# Proteins co-purifying with HA-tagged altSFPQ isoform in untreated mouse N2A cells

altSFPQ is an alternatively spliced isoform of the RNA-binding protein SFPQ that lacks the nuclear localisation signal and carries a different low-complexity C terminus, so it sits mainly in the cytoplasm; the transcript is upregulated in ALS motor neuron models. The HA-tagged human isoform was expressed in mouse N2A neuroblastoma cells and immunoprecipitated, and the co-purifying proteins were compared with those from an empty-vector control.

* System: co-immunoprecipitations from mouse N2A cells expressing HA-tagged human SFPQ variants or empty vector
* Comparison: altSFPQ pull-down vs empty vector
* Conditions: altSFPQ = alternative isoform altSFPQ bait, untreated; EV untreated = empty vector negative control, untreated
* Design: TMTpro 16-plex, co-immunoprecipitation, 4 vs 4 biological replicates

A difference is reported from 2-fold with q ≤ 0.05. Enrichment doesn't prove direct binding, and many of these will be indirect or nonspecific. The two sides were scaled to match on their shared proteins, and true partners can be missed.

Of 3137 proteins tested, 274 were enriched.

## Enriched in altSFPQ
* Hnrnpdl (Heterogeneous nuclear ribonucleoprotein D-like) [Q9Z130] [9.9-fold, 4/4 agree]
* Klhl12 (Kelch-like protein 12) [Q8BZM0] [9.7-fold, 4/4 agree]
* Rbmx (RNA-binding motif protein, X chromosome) [Q9WV02] [9.3-fold, 4/4 agree]
* Apobec3 (DNA dC->dU-editing enzyme APOBEC-3) [Q99J72] [8.7-fold, 4/4 agree]
* Fus (RNA-binding protein FUS) [P56959] [8.3-fold, 4/4 agree]
* Sfpq (Splicing factor, proline- and glutamine-rich) [Q8VIJ6] [7.7-fold, 4/4 agree]
* Matr3 (Matrin-3) [Q8K310] [7.7-fold, 4/4 agree]
* Znf326 (DBIRD complex subunit ZNF326) [O88291] [7.5-fold, 4/4 agree]
* Pspc1 (Paraspeckle component 1) [Q8R326] [7.5-fold, 4/4 agree]
* Dhx9 (ATP-dependent RNA helicase A) [O70133] [7.3-fold, 4/4 agree]
* Nono (Non-POU domain-containing octamer-binding protein) [Q99K48] [7.2-fold, 4/4 agree]
* Pum2 (Pumilio homolog 2) [Q80U58] [6.9-fold, 4/4 agree]
* Mov10 (Putative helicase MOV-10) [P23249] [6.8-fold, 4/4 agree]
* Fubp1 (Far upstream element-binding protein 1) [Q91WJ8] [6.7-fold, 2/2 agree]
* Eif2ak2 (Interferon-induced, double-stranded RNA-activated protein kinase) [Q03963] [6.6-fold, 4/4 agree]
* Ybx1 (Y-box-binding protein 1) [P62960] [6.5-fold, 4/4 agree]
* Ilf3 (Interleukin enhancer-binding factor 3) [Q9Z1X4] [6.5-fold, 4/4 agree]
* Rbmxl1 (RNA binding motif protein, X-linked-like-1) [Q91VM5] [6.3-fold, 4/4 agree]
* Hnrnpab (Heterogeneous nuclear ribonucleoprotein A/B) [Q99020] [6.3-fold, 4/4 agree]
* Ylpm1 (YLP motif-containing protein 1) [Q9R0I7] [6.2-fold, 4/4 agree]
* Hnrnpa3 (Heterogeneous nuclear ribonucleoprotein A3) [Q8BG05] [6.2-fold, 4/4 agree]
* Tnrc6a (Trinucleotide repeat-containing gene 6A protein) [Q3UHK8] [6-fold, 4/4 agree]
* Hnrnpc (Heterogeneous nuclear ribonucleoproteins C1/C2) [Q9Z204] [5.9-fold, 4/4 agree]
* Rbm14 (RNA-binding protein 14) [Q8C2Q3] [5.9-fold, 4/4 agree]
* Hnrnpa2b1 (Heterogeneous nuclear ribonucleoproteins A2/B1) [O88569] [5.8-fold, 4/4 agree]
* Ilf2 (Interleukin enhancer-binding factor 2) [Q9CXY6] [5.8-fold, 4/4 agree]
* Caprin1 (Caprin-1) [Q60865] [5.7-fold, 4/4 agree]
* Raly (RNA-binding protein Raly) [Q64012] [5.7-fold, 4/4 agree]
* Hnrnpl (Heterogeneous nuclear ribonucleoprotein L) [Q8R081] [5.6-fold, 4/4 agree]
* Elavl1 (ELAV-like protein 1) [P70372] [5.5-fold, 4/4 agree]
* Hnrnpa0 (Heterogeneous nuclear ribonucleoprotein A0) [Q9CX86] [5.4-fold, 4/4 agree]
* FAM120A (Constitutive coactivator of PPAR-gamma-like protein 1) [Q6A0A9] [5.4-fold, 4/4 agree]
* Ptbp3 (Polypyrimidine tract-binding protein 3) [Q8BHD7] [5.2-fold, 4/4 agree]
* Syncrip (Heterogeneous nuclear ribonucleoprotein Q) [Q7TMK9] [5.2-fold, 4/4 agree]
* Usp10 (Ubiquitin carboxyl-terminal hydrolase 10) [P52479] [5.1-fold, 4/4 agree]
* Upf1 (Regulator of nonsense transcripts 1) [Q9EPU0] [5.1-fold, 4/4 agree]
* Rbm3 (RNA-binding protein 3) [O89086] [5.1-fold, 4/4 agree]
* Paip1 (Polyadenylate-binding protein-interacting protein 1) [Q8VE62] [5.1-fold, 4/4 agree]
* Lgals3bp (Galectin-3-binding protein) [Q07797] [5-fold, 4/4 agree]
* Paip2 (Polyadenylate-binding protein-interacting protein 2) [Q9D6V8] [5-fold, 4/4 agree]
* Helz2 (3'-5' exoribonuclease HELZ2) [E9QAM5] [5-fold, 4/4 agree]
* Elavl4 (ELAV-like protein 4) [Q61701] [5-fold, 4/4 agree]
* Pabpc1 (Polyadenylate-binding protein 1) [P29341] [4.9-fold, 4/4 agree]
* Rbms2 (RNA-binding motif, single-stranded-interacting protein 2) [Q8VC70] [4.9-fold, 4/4 agree]
* Larp1 (La-related protein 1) [Q6ZQ58] [4.9-fold, 4/4 agree]
* Fmr1 (Fragile X messenger ribonucleoprotein 1) [P35922] [4.9-fold, 4/4 agree]
* Pcbp3 (Poly(rC)-binding protein 3) [P57722] [4.9-fold, 4/4 agree]
* Purb (Transcriptional regulator protein Pur-beta) [O35295] [4.8-fold, 4/4 agree]
* Fxr2 (RNA-binding protein FXR2) [Q9WVR4] [4.8-fold, 4/4 agree]
* Fxr1 (RNA-binding protein FXR1) [Q61584] [4.8-fold, 4/4 agree]
* G3bp2 (Ras GTPase-activating protein-binding protein 2) [P97379] [4.8-fold, 4/4 agree]
* Igf2bp3 (Insulin-like growth factor 2 mRNA-binding protein 3) [Q9CPN8] [4.8-fold, 4/4 agree]
* Hnrnpd (Heterogeneous nuclear ribonucleoprotein D0) [Q60668] [4.8-fold, 4/4 agree]
* Dhx30 (ATP-dependent RNA helicase DHX30) [Q99PU8] [4.8-fold, 4/4 agree]
* G3bp1 (Ras GTPase-activating protein-binding protein 1) [P97855] [4.8-fold, 4/4 agree]
* Stau2 (Double-stranded RNA-binding protein Staufen homolog 2) [Q8CJ67] [4.7-fold, 4/4 agree]
* Tardbp (TAR DNA-binding protein 43) [Q921F2] [4.7-fold, 4/4 agree]
* Casc3 (Protein CASC3) [Q8K3W3] [4.7-fold, 4/4 agree]
* Hnrnpa1 (Heterogeneous nuclear ribonucleoprotein A1) [P49312] [4.5-fold, 4/4 agree]
* Mkrn3 (E3 ubiquitin-protein ligase makorin-3) [Q60764] [4.5-fold, 4/4 agree]
* Msi1 (RNA-binding protein Musashi homolog 1) [Q61474] [4.5-fold, 4/4 agree]
* Ago2 (Protein argonaute-2) [Q8CJG0] [4.5-fold, 4/4 agree]
* Tial1 (Nucleolysin TIAR) [P70318] [4.4-fold, 4/4 agree]
* Lsm12 (Protein LSM12) [Q9D0R8] [4.4-fold, 4/4 agree]
* Hnrnph1 (Heterogeneous nuclear ribonucleoprotein H) [O35737] [4.4-fold, 4/4 agree]
* Ythdf1 (YTH domain-containing family protein 1) [P59326] [4.4-fold, 2/2 agree]
* Hnrnpk (Heterogeneous nuclear ribonucleoprotein K) [P61979] [4.3-fold, 4/4 agree]
* Eif4g3 (Eukaryotic translation initiation factor 4 gamma 3) [Q80XI3] [4.3-fold, 4/4 agree]
* Larp4b (La-related protein 4B) [Q6A0A2] [4.3-fold, 4/4 agree]
* Ngrn (Neugrin) [Q99KS2] [4.2-fold, 2/2 agree]
* Ccar2 (Cell cycle and apoptosis regulator protein 2) [Q8VDP4] [4.2-fold, 4/4 agree]
* Fam98a (Protein FAM98A) [Q3TJZ6] [4.2-fold, 4/4 agree]
* Elavl3 (ELAV-like protein 3) [Q60900] [4.2-fold, 4/4 agree]
* Zbp1 (Z-DNA-binding protein 1) [Q9QY24] [4.2-fold, 2/2 agree]
* Eif4g1 (Eukaryotic translation initiation factor 4 gamma 1) [Q6NZJ6] [4.1-fold, 4/4 agree]
* Safb (Scaffold attachment factor B1) [D3YXK2] [4.1-fold, 4/4 agree]
* Fam120c (Constitutive coactivator of PPAR-gamma-like protein 2) [Q8C3F2] [4.1-fold, 4/4 agree]
* Pura (Transcriptional activator protein Pur-alpha) [P42669] [4.1-fold, 4/4 agree]
* Ptbp1 (Polypyrimidine tract-binding protein 1) [P17225] [4.1-fold, 4/4 agree]
* Adar (Double-stranded RNA-specific adenosine deaminase) [Q99MU3] [4.1-fold, 4/4 agree]
* Nup42 (Nucleoporin NUP42) [Q8CIC2] [4-fold, 4/4 agree]
* Ncbp2 (Nuclear cap-binding protein subunit 2) [Q9CQ49] [4-fold, 4/4 agree]
* Tnrc6c (Trinucleotide repeat-containing gene 6C protein) [Q3UHC0] [4-fold, 4/4 agree]
* Tdrd3 (Tudor domain-containing protein 3) [Q91W18] [4-fold, 4/4 agree]
* Hnrnpf (Heterogeneous nuclear ribonucleoprotein F) [Q9Z2X1] [4-fold, 4/4 agree]
* Hnrnpu (Heterogeneous nuclear ribonucleoprotein U) [Q8VEK3] [3.9-fold, 4/4 agree]
* Zfr (Zinc finger RNA-binding protein) [O88532] [3.9-fold, 4/4 agree]
* Rbm12b1 (RNA-binding protein 12B-A) [Q80YR9] [3.9-fold, 2/2 agree]
* Oasl1 (2'-5'-oligoadenylate synthase-like protein 1) [Q8VI94] [3.9-fold, 4/4 agree]
* Helz (Probable helicase with zinc finger domain) [Q6DFV5] [3.9-fold, 4/4 agree]
* Srsf9 (Serine/arginine-rich splicing factor 9) [Q9D0B0] [3.9-fold, 4/4 agree]
* Prrc2c (Protein PRRC2C) [Q3TLH4] [3.9-fold, 4/4 agree]
* Prkra (Interferon-inducible double-stranded RNA-dependent protein kinase activator A) [Q9WTX2] [3.9-fold, 4/4 agree]
* Znf385a (Zinc finger protein 385A) [Q8VD12] [3.8-fold, 4/4 agree]
* Atxn2 (Ataxin-2) [O70305] [3.8-fold, 4/4 agree]
* Tnrc6b (Trinucleotide repeat-containing gene 6B protein) [Q8BKI2] [3.8-fold, 4/4 agree]
* Ybx3 (Y-box-binding protein 3) [Q9JKB3] [3.8-fold, 4/4 agree]
* Ncbp3 (Nuclear cap-binding protein subunit 3) [Q8BZR9] [3.7-fold, 4/4 agree]
* Rbms3 (RNA-binding motif, single-stranded-interacting protein 3) [Q8BWL5] [3.7-fold, 2/2 agree]
* Atxn2l (Ataxin-2-like protein) [Q7TQH0] [3.7-fold, 4/4 agree]
* Ncoa5 (Nuclear receptor coactivator 5) [Q91W39] [3.7-fold, 4/4 agree]
* Pym1 (Partner of Y14 and mago) [Q8CHP5] [3.7-fold, 4/4 agree]
* Eif4e (Eukaryotic translation initiation factor 4E) [P63073] [3.7-fold, 4/4 agree]
* Khdrbs1 (KH domain-containing, RNA-binding, signal transduction-associated protein 1) [Q60749] [3.6-fold, 4/4 agree]
* Tarbp2 (RISC-loading complex subunit TARBP2) [P97473] [3.6-fold, 4/4 agree]
* Strbp (Spermatid perinuclear RNA-binding protein) [Q91WM1] [3.6-fold, 4/4 agree]
* Rbm45 (RNA-binding protein 45) [Q8BHN5] [3.6-fold, 4/4 agree]
* Ptbp2 (Polypyrimidine tract-binding protein 2) [Q91Z31] [3.6-fold, 4/4 agree]
* Akap1 (A-kinase anchor protein 1, mitochondrial) [O08715] [3.6-fold, 4/4 agree]
* Rbfox2 (RNA binding protein fox-1 homolog 2) [Q8BP71] [3.6-fold, 4/4 agree]
* Cpeb4 (Cytoplasmic polyadenylation element-binding protein 4) [Q7TN98] [3.5-fold, 4/4 agree]
* Elavl2 (ELAV-like protein 2) [Q60899] [3.5-fold, 4/4 agree]
* Pum1 (Pumilio homolog 1) [Q80U78] [3.5-fold, 4/4 agree]
* Dhx36 (ATP-dependent DNA/RNA helicase DHX36) [Q8VHK9] [3.5-fold, 4/4 agree]
* Stau1 (Double-stranded RNA-binding protein Staufen homolog 1) [Q9Z108] [3.4-fold, 4/4 agree]
* Unk (RING finger protein unkempt homolog) [Q8BL48] [3.4-fold, 4/4 agree]
* Hnrnpul2 (Heterogeneous nuclear ribonucleoprotein U-like protein 2) [Q00PI9] [3.4-fold, 4/4 agree]
* Hnrnpm (Heterogeneous nuclear ribonucleoprotein M) [Q9D0E1] [3.4-fold, 4/4 agree]
* Ythdf2 (YTH domain-containing family protein 2) [Q91YT7] [3.4-fold, 2/2 agree]
* Rbm15b (Putative RNA-binding protein 15B) [Q6PHZ5] [3.4-fold, 4/4 agree]
* Ewsr1 (RNA-binding protein EWS) [Q61545] [3.4-fold, 4/4 agree]
* Celf1 (CUGBP Elav-like family member 1) [P28659] [3.3-fold, 4/4 agree]
* Celf6 (CUGBP Elav-like family member 6) [Q7TN33] [3.3-fold, 2/2 agree]
* Pcbp2 (Poly(rC)-binding protein 2) [Q61990] [3.3-fold, 4/4 agree]
* Zfp36l2 (mRNA decay activator protein ZFP36L2) [P23949] [3.3-fold, 4/4 agree]
* Zc3h11a (Zinc finger CCCH domain-containing protein 11A) [Q6NZF1] [3.2-fold, 4/4 agree]
* Alyref (THO complex subunit 4) [O08583] [3.1-fold, 4/4 agree]
* Mbnl1 (Muscleblind-like protein 1) [Q9JKP5] [3.1-fold, 4/4 agree]
* Chtop (Chromatin target of PRMT1 protein) [Q9CY57] [3.1-fold, 4/4 agree]
* Dazap1 (DAZ-associated protein 1) [Q9JII5] [3.1-fold, 4/4 agree]
* Alg13 (UDP-N-acetylglucosamine transferase subunit ALG13) [Q9D8C3] [3.1-fold, 4/4 agree]
* Safb2 (Scaffold attachment factor B2) [Q80YR5] [3.1-fold, 4/4 agree]
* Rbms1 (RNA-binding motif, single-stranded-interacting protein 1) [Q91W59] [3.1-fold, 4/4 agree]
* Nufip2 (FMR1-interacting protein NUFIP2) [Q5F2E7] [3.1-fold, 4/4 agree]
* Hnrnph2 (Heterogeneous nuclear ribonucleoprotein H2) [P70333] [3.1-fold, 4/4 agree]
* Larp4 (La-related protein 4) [Q8BWW4] [3-fold, 4/4 agree]
* Srsf10 (Serine/arginine-rich splicing factor 10) [Q9R0U0] [3-fold, 4/4 agree]
* Nudt16l1 (Tudor-interacting repair regulator protein) [Q8VHN8] [3-fold, 2/2 agree]
* Erh (Enhancer of rudimentary homolog) [P84089] [3-fold, 4/4 agree]
* Oasl2 (2'-5'-oligoadenylate synthase-like protein 2) [Q9Z2F2] [3-fold, 4/4 agree]
* Ncbp1 (Nuclear cap-binding protein subunit 1) [Q3UYV9] [3-fold, 4/4 agree]
* Prrc2a (Protein PRRC2A) [Q7TSC1] [3-fold, 4/4 agree]
* Srbd1 (S1 RNA-binding domain-containing protein 1) [Q497V5] [3-fold, 4/4 agree]
* Rc3h1 (Roquin-1) [Q4VGL6] [2.9-fold, 4/4 agree]
* Zcchc8 (Zinc finger CCHC domain-containing protein 8) [Q9CYA6] [2.9-fold, 4/4 agree]
* Myef2 (Myelin expression factor 2) [Q8C854] [2.9-fold, 4/4 agree]
* Znf638 (Zinc finger protein 638) [Q61464] [2.9-fold, 4/4 agree]
* Snrpa (U1 small nuclear ribonucleoprotein A) [Q62189] [2.8-fold, 4/4 agree]
* Eif2a (Eukaryotic translation initiation factor 2A) [Q8BJW6] [2.8-fold, 4/4 agree]
* Znf830 (Zinc finger protein 830) [Q8R1N0] [2.8-fold, 4/4 agree]
* Khsrp (Far upstream element-binding protein 2) [Q3U0V1] [2.8-fold, 4/4 agree]
* Rpl35a (Large ribosomal subunit protein eL33) [O55142] [2.8-fold, 4/4 agree]
* Rbm7 (RNA-binding protein 7) [Q9CQT2] [2.8-fold, 2/2 agree]
* Top3b (DNA topoisomerase 3-beta-1) [Q9Z321] [2.8-fold, 4/4 agree]
* Tra2a (Transformer-2 protein homolog alpha) [Q6PFR5] [2.8-fold, 4/4 agree]
* Phax (Phosphorylated adapter RNA export protein) [Q9JJT9] [2.7-fold, 4/4 agree]
* Gemin5 (Gem-associated protein 5) [Q8BX17] [2.7-fold, 4/4 agree]
* Ibtk (Inhibitor of Bruton tyrosine kinase) [Q6ZPR6] [2.7-fold, 4/4 agree]
* Nelfe (Negative elongation factor E) [P19426] [2.7-fold, 4/4 agree]
* Lin28a (Protein lin-28 homolog A) [Q8K3Y3] [2.7-fold, 4/4 agree]
* Snrpc (U1 small nuclear ribonucleoprotein C) [Q62241] [2.7-fold, 4/4 agree]
* Csde1 (Cold shock domain-containing protein E1) [Q91W50] [2.7-fold, 4/4 agree]
* Ythdc2 (3'-5' RNA helicase YTHDC2) [B2RR83] [2.7-fold, 4/4 agree]
* Trim25 (E3 ubiquitin/ISG15 ligase TRIM25) [Q61510] [2.6-fold, 4/4 agree]
* Mcat (Malonyl-CoA-acyl carrier protein transacylase, mitochondrial) [Q8R3F5] [2.6-fold, 4/4 agree]
* Tra2b (Transformer-2 protein homolog beta) [P62996] [2.6-fold, 4/4 agree]
* Edc4 (Enhancer of mRNA-decapping protein 4) [Q3UJB9] [2.6-fold, 4/4 agree]
* Srrt (Serrate RNA effector molecule homolog) [Q99MR6] [2.6-fold, 4/4 agree]
* Rpl6 (Large ribosomal subunit protein eL6) [P47911] [2.6-fold, 4/4 agree]
* Snrnp70 (U1 small nuclear ribonucleoprotein 70 kDa) [Q62376] [2.6-fold, 4/4 agree]
* Pabpn1 (Polyadenylate-binding protein 2) [Q8CCS6] [2.6-fold, 4/4 agree]
* Cdkn2aip (CDKN2A-interacting protein) [Q8BI72] [2.6-fold, 4/4 agree]
* Srsf1 (Serine/arginine-rich splicing factor 1) [Q6PDM2] [2.6-fold, 4/4 agree]
* Ncl (Nucleolin) [P09405] [2.6-fold, 4/4 agree]
* Rpl15 (Large ribosomal subunit protein eL15) [Q9CZM2] [2.5-fold, 4/4 agree]
* Rbm4 (RNA-binding protein 4) [Q8C7Q4] [2.5-fold, 4/4 agree]
* Xrn2 (5'-3' exoribonuclease 2) [Q9DBR1] [2.5-fold, 4/4 agree]
* Msi2 (RNA-binding protein Musashi homolog 2) [Q920Q6] [2.5-fold, 4/4 agree]
* Nxf1 (Nuclear RNA export factor 1) [Q99JX7] [2.5-fold, 4/4 agree]
* Pnpt1 (Polyribonucleotide nucleotidyltransferase 1, mitochondrial) [Q8K1R3] [2.5-fold, 4/4 agree]
* Dhx57 (Putative ATP-dependent RNA helicase DHX57) [Q6P5D3] [2.4-fold, 4/4 agree]
* Sltm (SAFB-like transcription modulator) [Q8CH25] [2.4-fold, 4/4 agree]
* Cdc40 (Pre-mRNA-processing factor 17) [Q9DC48] [2.4-fold, 2/2 agree]
* Bcas2 (Pre-mRNA-splicing factor SPF27) [Q9D287] [2.4-fold, 4/4 agree]
* Ddx17 (Probable ATP-dependent RNA helicase DDX17) [Q501J6] [2.4-fold, 4/4 agree]
* Ddx20 (Probable ATP-dependent RNA helicase DDX20) [Q9JJY4] [2.4-fold, 4/4 agree]
* Samd4a (Protein Smaug homolog 1) [Q8CBY1] [2.4-fold, 4/4 agree]
* Strap (Serine-threonine kinase receptor-associated protein) [Q9Z1Z2] [2.4-fold, 4/4 agree]
* R3hdm2 (R3H domain-containing protein 2) [Q80TM6] [2.4-fold, 4/4 agree]
* Prpf19 (Pre-mRNA-processing factor 19) [Q99KP6] [2.4-fold, 4/4 agree]
* Rpl7 (Large ribosomal subunit protein uL30) [P14148] [2.4-fold, 4/4 agree]
* Rplp2 (Large ribosomal subunit protein P2) [P99027] [2.4-fold, 4/4 agree]
* Aqr (RNA helicase aquarius) [Q8CFQ3] [2.4-fold, 4/4 agree]
* Trim56 (E3 ubiquitin-protein ligase TRIM56) [Q80VI1] [2.4-fold, 4/4 agree]
* Rpl4 (Large ribosomal subunit protein uL4) [Q9D8E6] [2.4-fold, 4/4 agree]
* Rpl18a (Large ribosomal subunit protein eL20) [P62717] [2.3-fold, 4/4 agree]
* Srpk2 (SRSF protein kinase 2) [O54781] [2.3-fold, 4/4 agree]
* Ppan (Suppressor of SWI4 1 homolog) [Q91YU8] [2.3-fold, 4/4 agree]
* Rpl19 (Large ribosomal subunit protein eL19) [P84099] [2.3-fold, 4/4 agree]
* Rpl13a (Large ribosomal subunit protein uL13) [P19253] [2.3-fold, 4/4 agree]
* Rpl32 (Large ribosomal subunit protein eL32) [P62911] [2.3-fold, 4/4 agree]
* Srsf5 (Serine/arginine-rich splicing factor 5) [O35326] [2.3-fold, 4/4 agree]
* Rpl8 (Large ribosomal subunit protein uL2) [P62918] [2.3-fold, 4/4 agree]
* Thrap3 (Thyroid hormone receptor-associated protein 3) [Q569Z6] [2.3-fold, 4/4 agree]
* Znfx1 (NFX1-type zinc finger-containing protein 1) [Q8R151] [2.3-fold, 4/4 agree]
* Grsf1 (G-rich sequence factor 1) [Q8C5Q4] [2.3-fold, 4/4 agree]
* Cnot1 (CCR4-NOT transcription complex subunit 1) [Q6ZQ08] [2.3-fold, 4/4 agree]
* Chlsn (Cholesin) [Q9CXL3] [2.3-fold, 4/4 agree]
* Srsf3 (Serine/arginine-rich splicing factor 3) [P84104] [2.3-fold, 4/4 agree]
* Rpl14 (Large ribosomal subunit protein eL14) [Q9CR57] [2.3-fold, 4/4 agree]
* Smg6 (Telomerase-binding protein EST1A) [P61406] [2.2-fold, 4/4 agree]
* Rplp0 (Large ribosomal subunit protein uL10) [P14869] [2.2-fold, 4/4 agree]
* Smn1 (Survival motor neuron protein) [P97801] [2.2-fold, 4/4 agree]
* Ubap2l (Ubiquitin-associated protein 2-like) [Q80X50] [2.2-fold, 4/4 agree]
* Cnot7 (CCR4-NOT transcription complex subunit 7) [Q60809] [2.2-fold, 4/4 agree]
* Zc3hav1 (Zinc finger CCCH-type antiviral protein 1) [Q3UPF5] [2.2-fold, 4/4 agree]
* RTRAF (RNA transcription, translation and transport factor protein) [Q9CQE8] [2.2-fold, 4/4 agree]
* Mrps26 (Small ribosomal subunit protein mS26) [Q80ZS3] [2.2-fold, 4/4 agree]
* Ythdc1 (YTH domain-containing protein 1) [E9Q5K9] [2.2-fold, 4/4 agree]
* Akap8 (A-kinase anchor protein 8) [Q9DBR0] [2.2-fold, 4/4 agree]
* Srpk1 (SRSF protein kinase 1) [O70551] [2.2-fold, 4/4 agree]
* Crnkl1 (Crooked neck-like protein 1) [P63154] [2.2-fold, 4/4 agree]
* Wtap (Pre-mRNA-splicing regulator WTAP) [Q9ER69] [2.2-fold, 4/4 agree]
* Hnrnpul1 (Heterogeneous nuclear ribonucleoprotein U-like protein 1) [Q8VDM6] [2.2-fold, 4/4 agree]
* Rpl18 (Large ribosomal subunit protein eL18) [P35980] [2.2-fold, 4/4 agree]
* Hnrnpll (Heterogeneous nuclear ribonucleoprotein L-like) [Q921F4] [2.2-fold, 4/4 agree]
* Samd4b (Protein Smaug homolog 2) [Q80XS6] [2.2-fold, 4/4 agree]
* Xab2 (Pre-mRNA-splicing factor SYF1) [Q9DCD2] [2.2-fold, 4/4 agree]
* Srsf7 (Serine/arginine-rich splicing factor 7) [Q8BL97] [2.2-fold, 4/4 agree]
* Rbm28 (RNA-binding protein 28) [Q8CGC6] [2.2-fold, 4/4 agree]
* Magoh (Protein mago nashi homolog) [P61327] [2.2-fold, 4/4 agree]
* Akap8l (A-kinase anchor protein 8-like) [Q9R0L7] [2.2-fold, 4/4 agree]
* Gpatch2 (G patch domain-containing protein 2) [Q7TQC7] [2.2-fold, 4/4 agree]
* Rps2 (Small ribosomal subunit protein uS5) [P25444] [2.2-fold, 4/4 agree]
* Rtcb (RNA-splicing ligase RtcB homolog) [Q99LF4] [2.2-fold, 4/4 agree]
* Ppp1r10 (Serine/threonine-protein phosphatase 1 regulatory subunit 10) [Q80W00] [2.2-fold, 4/4 agree]
* Rpl12 (Large ribosomal subunit protein uL11) [P35979] [2.1-fold, 4/4 agree]
* Rpl10a (Large ribosomal subunit protein uL1) [P53026] [2.1-fold, 4/4 agree]
* Thoc5 (THO complex subunit 5 homolog) [Q8BKT7] [2.1-fold, 4/4 agree]
* Ssb (Lupus La protein homolog) [P32067] [2.1-fold, 4/4 agree]
* Bclaf3 (BCLAF1 and THRAP3 family member 3) [A2AG58] [2.1-fold, 4/4 agree]
* Fnbp4 (Formin-binding protein 4) [Q6ZQ03] [2.1-fold, 4/4 agree]
* Eif4a3 (Eukaryotic initiation factor 4A-III) [Q91VC3] [2.1-fold, 4/4 agree]
* Ddx21 (Nucleolar RNA helicase 2) [Q9JIK5] [2.1-fold, 4/4 agree]
* Ctcf (Transcriptional repressor CTCF) [Q61164] [2.1-fold, 2/2 agree]
* Serbp1 (SERPINE1 mRNA-binding protein 1) [Q9CY58] [2.1-fold, 4/4 agree]
* Rbm15 (RNA-binding protein 15) [Q0VBL3] [2.1-fold, 4/4 agree]
* Rplp1 (Large ribosomal subunit protein P1) [P47955] [2.1-fold, 4/4 agree]
* Ccdc12 (Coiled-coil domain-containing protein 12) [Q8R344] [2.1-fold, 4/4 agree]
* Ddx1 (ATP-dependent RNA helicase DDX1) [Q91VR5] [2.1-fold, 4/4 agree]
* Ddx24 (ATP-dependent RNA helicase DDX24) [Q9ESV0] [2.1-fold, 4/4 agree]
* Rpl7a (Large ribosomal subunit protein eL8) [P12970] [2.1-fold, 4/4 agree]
* Glyr1 (Cytokine-like nuclear factor N-PAC) [Q922P9] [2.1-fold, 4/4 agree]
* Ptcd3 (Small ribosomal subunit protein mS39) [Q14C51] [2.1-fold, 4/4 agree]
* Lrpprc (Leucine-rich PPR motif-containing protein, mitochondrial) [Q6PB66] [2.1-fold, 4/4 agree]
* Srsf6 (Serine/arginine-rich splicing factor 6) [Q3TWW8] [2.1-fold, 4/4 agree]
* Rpl21 (Large ribosomal subunit protein eL21) [O09167] [2.1-fold, 4/4 agree]
* Rbm8a (RNA-binding protein 8A) [Q9CWZ3] [2.1-fold, 4/4 agree]
* Nxt1 (NTF2-related export protein 1) [Q9QZV9] [2.1-fold, 4/4 agree]
* Mrps18b (Small ribosomal subunit protein mS40) [Q99N84] [2.1-fold, 4/4 agree]
* Sgo2a (Shugoshin 2A) [Q7TSY8] [2.1-fold, 4/4 agree]
* Rpl3 (Large ribosomal subunit protein uL3) [P27659] [2.1-fold, 4/4 agree]
* Srsf4 (Serine/arginine-rich splicing factor 4) [Q8VE97] [2.1-fold, 4/4 agree]
* Mrpl11 (Large ribosomal subunit protein uL11m) [Q9CQF0] [2.1-fold, 4/4 agree]
* Cmss1 (Protein CMSS1) [Q9CZT6] [2.1-fold, 2/2 agree]
* Maco1 (Macoilin) [Q7TQE6] [2-fold, 4/4 agree]
* Cnot8 (CCR4-NOT transcription complex subunit 8) [Q9D8X5] [2-fold, 4/4 agree]
* Virma (Protein virilizer homolog) [A2AIV2] [2-fold, 4/4 agree]
* Marf1 (Meiosis regulator and mRNA stability factor 1) [Q8BJ34] [2-fold, 4/4 agree]
* Rpl27 (Large ribosomal subunit protein eL27) [P61358] [2-fold, 4/4 agree]
* Rbm22 (Pre-mRNA-splicing factor RBM22) [Q8BHS3] [2-fold, 4/4 agree]
* Ebna1bp2 (Probable rRNA-processing protein EBP2) [Q9D903] [2-fold, 4/4 agree]
* Sart3 (Spliceosome associated factor 3, U4/U6 recycling protein) [Q9JLI8] [2-fold, 4/4 agree]
* Sap18 (Histone deacetylase complex subunit SAP18) [O55128] [2-fold, 4/4 agree]

Besides the DBHS partners Nono and Pspc1, this isoform pulls down cytoplasmic mRNA regulators such as Pum2, Mov10, Tnrc6a, Caprin1, Ybx1 and Ythdf2, which fits its cytoplasmic localisation. Many nuclear hnRNPs and FUS are also enriched, possibly through dimerisation with endogenous SFPQ or bridging RNA.